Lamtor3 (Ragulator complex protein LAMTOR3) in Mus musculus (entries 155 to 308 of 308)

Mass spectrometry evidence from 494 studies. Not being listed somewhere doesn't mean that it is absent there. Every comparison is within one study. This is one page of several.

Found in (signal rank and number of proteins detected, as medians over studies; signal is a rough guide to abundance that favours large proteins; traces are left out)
intestine: #3100 of 7800 (2 studies, 3000 to 3100)
pancreas: #3000 of 7400 (2 studies, 2900 to 3200)
cecum: #2300 of 4200 (1 study)
8-cell embryo: #2000 of 3400 (2 studies, 800 to 3300)
podocytes: #3000 of 7400 (1 study)
jejunum: #3100 of 7600 (2 studies, 2300 to 3900)
neural progenitor cells: #2400 of 4600 (2 studies, 1200 to 3600)
liver: #2700 of 5700 (46 studies, middle half 2000 to 3500)
ovary: #3000 of 6900 (2 studies, 2900 to 3000)
lineage-negative bone marrow cells: #2300 of 4000 (1 study)
late 1-cell embryo: #2600 of 5200 (2 studies, 2000 to 3300)
MII oocytes: #2600 of 5200 (3 studies, 970 to 2700)
corpus callosum: #2600 of 5100 (2 studies, 2400 to 2800)
cortical GFP-negative cells: #2300 of 3900 (2 studies, 1800 to 2800)
hippocampal CA pyramidal cell layer: #2200 of 3800 (1 study)
peritoneal mast cells: #2500 of 4700 (1 study)
Th17 cells: #2000 of 3100 (1 study)
tenocytes: #2900 of 6200 (1 study)
MIN6 cells: #3400 of 8300 (1 study)
sciatic nerve: #3100 of 7000 (3 studies, 2500 to 3700)
colon epithelial cells: #2500 of 4700 (4 studies, 2000 to 2900)
cortical neurons: #2700 of 5500 (7 studies, 1500 to 3900)
colon epithelium (Mus musculus with Citrobacter rodentium): #3000 of 6300 (1 study)
spleen B cells: #2900 of 5900 (2 studies, 2100 to 3700)
forepaw: #2200 of 3500 (1 study)
submandibular gland: #2300 of 3600 (1 study)
CLU177 cells: #2400 of 4100 (1 study)
stomach: #3300 of 7700 (3 studies, 2700 to 3500)
adipose tissue: #3100 of 6500 (1 study)
ileum: #3000 of 6100 (1 study)
muscle stem cells: #2900 of 5900 (2 studies, 2700 to 3200)
T-cell blasts: #2500 of 4100 (1 study)
bone marrow pro/pre-B cells: #2500 of 4200 (1 study)
NCU10K cells: #2300 of 3600 (1 study)
proximal colon: #3000 of 5900 (1 study)
gastric epithelial cells: #2600 of 4400 (1 study)
J774A.1 cells: #3000 of 5900 (1 study)
mIMCD-3 cells: #2800 of 5100 (2 studies, 2500 to 3200)
round spermatids: #3100 of 6100 (2 studies, 2500 to 3700)
activated splenocytes: #2800 of 5000 (1 study)
naive CD8+ T cells: #2600 of 4300 (1 study)
CGR8 cells: #3100 of 6000 (1 study)
fibroblasts: #3300 of 6400 (2 studies, 2400 to 4200)
glomerulus: #3000 of 5100 (2 studies, 2700 to 3300)
peritoneal exudate cells: #2900 of 4700 (1 study)
diaphragm: #3300 of 6100 (1 study)
cultured hippocampal neurons: #2800 of 4400 (1 study)
cytotoxic T cells: #3500 of 6600 (5 studies, 2000 to 4100)
colon (Mus musculus with Citrobacter rodentium): #3000 of 4700 (1 study)
liver endothelial cells: #2800 of 4100 (1 study)
lung tumor: #2900 of 4400 (1 study)
aorta: #3100 of 4800 (1 study)
intestinal epithelial cells: #3800 of 7300 (1 study)
Ba/F3 cells: #3100 of 4900 (3 studies, 2000 to 3100)
gastruloids: #3200 of 5000 (1 study)
skin fibroblasts: #3300 of 5400 (1 study)
spermatogonia: #3800 of 7300 (1 study)
pancreatic epithelial cells: #3300 of 5400 (1 study)
cortex: #3300 of 5400 (2 studies, 2500 to 4100)
forebrain: #4100 of 7600 (1 study)
thalamus: #4500 of 8800 (1 study)
hepatoma cells: #4500 of 8600 (1 study)
MH22a cells: #3900 of 6300 (1 study)
striatum: #3700 of 5700 (3 studies, 3100 to 3700)
liver sinusoidal endothelial cells: #4000 of 6500 (1 study)
lung fibroblasts: #4300 of 7100 (1 study)
ML-1 cells: #4300 of 7000 (1 study)
B cells: #4000 of 6000 (3 studies, 1900 to 4200)
somites: #4500 of 7500 (1 study)
head: #4000 of 5800 (1 study)
Th2 cells: #4500 of 7100 (1 study)
posterior presomitic mesoderm: #4700 of 7400 (1 study)
kidney glomerulus: #5200 of 8800 (1 study)
B16-F10 cells: #4900 of 7400 (1 study)
embryo head: #4900 of 7400 (1 study)
anterior presomitic mesoderm: #5000 of 7500 (1 study)

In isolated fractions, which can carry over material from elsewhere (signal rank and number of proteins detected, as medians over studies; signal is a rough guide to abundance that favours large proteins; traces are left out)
RAW264.7 cells, phagosomes: #180 of 2800 (1 study)
C2C12 cells, nucleus: #410 of 5800 (1 study)
GT1-7 cells, light organelle pellet: #490 of 3500 (1 study)
gonadal white adipocytes, culture medium: #740 of 6900 (1 study)
bone marrow-derived macrophages, phagosomes: #450 of 2100 (1 study)
inferior colliculus, synaptosome-enriched P2 fraction: #780 of 4700 (1 study)
frontal cortex, synaptosomes: #620 of 3000 (1 study)
E0771 LM2 cells, plasma membrane: #710 of 3300 (1 study)
brain, synaptic vesicles: #750 of 3100 (1 study)
kidney, nuclear extract: #1200 of 7200 (1 study)
heart, membranes: #750 of 2700 (1 study)
C2C12 cells, cytoplasm: #1200 of 6900 (1 study)
small intestinal epithelial cells, membranes: #1200 of 6400 (1 study)
brain microvessels, microvascular fragments: #1800 of 9100 (1 study)
embryonic stem cells, nucleus: #1500 of 6700 (1 study)
cortical neuron soma, soma: #1500 of 5800 (1 study)
lung, nuclear extract: #1700 of 7400 (1 study)
brown adipose tissue, mitochondria: #1300 of 4300 (1 study)
hippocampus, synaptosomes: #2100 of 8100 (1 study)
cerebral cortex, synaptosomes: #2200 of 8100 (1 study)
bone marrow, membranes: #2300 of 8500 (1 study)
cerebral cortex, cytosol: #2400 of 8200 (1 study)

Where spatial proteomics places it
lysosome: E14TG2a cells

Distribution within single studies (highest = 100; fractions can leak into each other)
lung 100, spleen 64, kidney 49, thymus 31
gonadal adipose tissue 100, subcutaneous white adipose tissue 99, spleen 95, bone marrow 91, down to small intestine 41

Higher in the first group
angiotensin II infusion vs saline — aorta segments of adult male Ldlr-/- mice — 1.6× (n=48)
anti-IgM + anti-CD40 (40 h) vs naive — B cells purified from lymph nodes of adult C57BL/6 mice — 1.6× (n=3)
anti-IgM + anti-CD40 + IL-4 (40 h) vs naive — B cells purified from lymph nodes of adult C57BL/6 mice — 1.5× (n=3)
lysolecithin lesion at 7 dpi vs no injection — corpus callosum of mice — 1.7× (n=4)
lysolecithin lesion at 14 dpi vs no injection — corpus callosum of mice — 1.6× (n=5)
epiblast-like stem cells (72 h) vs 2iL ground state — mouse E14Tg2a embryonic stem cells — quantified only in EpiLSC (n=3)
2iL to serum/LIF for 1 day vs 2iL — mouse E14Tg2a embryonic stem cells — quantified only in SL day 1 (n=3)
2iL to serum/LIF for 3 days vs 2iL — mouse E14Tg2a embryonic stem cells — quantified only in SL day 3 (n=3)
2iL to serum/LIF for 7 days vs 2iL — mouse E14Tg2a embryonic stem cells — quantified only in SL day 7 (n=3)
heterozygous Chchd10 mutant knock-in vs wild type — heart tissue of mice — 1.3× (n=4)
unilateral ureteral obstruction vs sham operation — kidney of adult mice — 1.7× (n=5)
DEN-induced tumor vs nontumor tissue of DEN-treated mice — mitochondria isolated from liver of adult C3H/HeJ mice — 9.6× (n=9)
liver-specific Lonp1 knockout vs wild type — liver of mice — 1.9× (n=3)
hepatocyte-specific Atg7 knockout vs control — cytoplasmic fraction of livers from 3-month-old C57BL/6 mice — 1.9×
Nedd4-2 conditional knockout vs control, both on vehicle food — lungs of adult mice with doxycycline-inducible Nedd4-2 deletion in lung epithelial cells and littermate controls — 1.9× (n=8)
Cln3Δex7/8 homozygous vs control, at 3 months of age — acutely isolated (CD11b MACS) microglia from mice — 1.8× (n=5)
monocytic MDSC vs TAM — purified monocytic myeloid-derived suppressor cells differentiated ex vivo from bone marrow of C57BL/6 mice vs ex vivo differentiated bone marrow-derived myeloid cells of C57BL/6 mice cultured in B16F0-MCSF conditioned medium — 2.7× (n=3)
postnatal day 15 vs day 10 — oocytes isolated from mouse ovaries — 1.7× (n=6)
beta-cell Vps41 knockout vs floxed control — pancreatic islets of female mice — 2.2× (n=3)
smooth muscle-specific LRP1 knockout vs wild type — superior mesenteric artery of 14-week-old mice — quantified only in LRP1 knockout (n=4)

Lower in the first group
Emc3 knockout vs floxed control — brown adipose tissue of mice — 2.1× (n=3)
CD3/CD28 stimulation for 48 h vs not stimulated, Foxk1 knockout — CD8+ T cells from wild-type mice — 1.5× (n=4)
day 3 vs day 0 of reprogramming, wild-type — mouse embryonic fibroblasts and early iPSC colonies during reprogramming with Yamanaka factors — 2.1× (n=3)
day 3 vs day 0 of reprogramming, CYLD-deficient — mouse embryonic fibroblasts and early iPSC colonies during reprogramming with Yamanaka factors — 1.8× (n=3)
96 h vs 0 h — mouse embryonic stem cell-derived gastruloids — 1.8× (n=3)
120 h vs 0 h — mouse embryonic stem cell-derived gastruloids — 1.7× (n=3)
differentiated enterocyte-like state (Wnt inhibition with IWP-2) vs crypt-like state (Wnt stimulation with CHIR99021) — mini-gut organoids grown from mouse Lgr5+ intestinal stem cells in Matrigel — 1.5× (n=3)
differentiated (Wnt inhibition, IWP-2) vs crypt-like (Wnt stimulation, CHIR99021) — mini-gut organoids grown in Matrigel from mouse Lgr5+ intestinal stem cells — 1.7× (n=3)
Ndufs4 knockout vs non-targeting control — allograft tumors of mouse melanoma cells grown in C57BL/6 mice — 1.4× (n=4)
tirapazamine-resistant subline (kept in 5 µM tirapazamine) vs parental line — mouse MH22a hepatoma cells — 1.4× (n=3)
early pachytene vs zygotene spermatocytes — sorted male germ cells from mouse testis — 1.5× (n=3)

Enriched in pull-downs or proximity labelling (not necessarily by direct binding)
V5-ETV1 anti-V5 pull-down vs V5 peptide-competed control — anti-V5 immunoprecipitates from mouse embryonic fibroblasts expressing V5-tagged ETV1 — 7.4× (n=2)
HA-ATP6V1B2 pull-down vs empty vector control — anti-HA pull-downs from SV40-immortalized mouse embryonic fibroblasts — 6.7× (n=4)
LysoTag lysosome IP vs mock IP, wild-type VPS35 — anti-HA pull-downs from immortalized mouse embryonic fibroblasts — 47× (n=6)
LysoTag lysosome IP vs mock IP, VPS35 D620N — anti-HA pull-downs from immortalized mouse embryonic fibroblasts — 88× (n=6)
LysoTag lysosome IP vs mock IP — anti-HA pull-downs from homozygous VPS35 D620N knock-in mouse embryonic fibroblasts — 26× (n=6)
TMEM192-3xHA Lyso-IP vs TMEM192-2xFlag control IP — lysosomal immunoprecipitates from doxycycline-inducible Cas9 mouse embryonic fibroblasts expressing TMEM192 tags — 3.1× (n=4)
LysoTag (L+) lysosome IP vs control (L-) IP — lysosome immunoprecipitates from liver of adult mice — 110× (n=3)
TMEM192-3xHA anti-HA LysoIP vs untagged background, cells without human APOE — anti-HA lysosome immunoprecipitates from mouse Neuro-2a neuroblastoma cells — 61× (n=3)
TMEM192-3xHA anti-HA LysoIP vs untagged background, cells expressing human APOE3 — anti-HA lysosome immunoprecipitates from mouse Neuro-2a neuroblastoma cells — 46× (n=3)
TMEM192-3xHA anti-HA LysoIP vs untagged background, cells expressing human APOE4 — anti-HA lysosome immunoprecipitates from mouse Neuro-2a neuroblastoma cells — 120× (n=3)

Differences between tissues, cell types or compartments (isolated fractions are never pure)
isolated brain endothelial cells vs full brain tissue — Mus musculus — 2.1× higher (n=4)
kidney vs liver, ZT4 — Mus musculus nuclear extract — 4.1× higher (n=3)
kidney vs liver, ZT7 — Mus musculus nuclear extract — 3.9× higher (n=3)
kidney vs liver, ZT10 — Mus musculus nuclear extract — 1.8× higher (n=3)
liver vs brain — Mus musculus — 1.6× lower (n=2)
lung vs kidney — Mus musculus — 1.8× higher (n=3)
lung vs liver, ZT7 — Mus musculus nuclear extract — 3.9× higher (n=3)
pDC vs cDC2 — Mus musculus — 3.2× higher (n=4)
TIS vs parental cell lysate — Mus musculus T-cell blasts — 1.6× higher (n=3)
exosomes vs parental cell lysate — Mus musculus T-cell blasts — 2.3× higher (n=3)
TIS vs parental cell lysate — Mus musculus T-cell blasts — 3.7× higher (n=3)
thymus vs spleen — Mus musculus — 2.4× lower (n=3)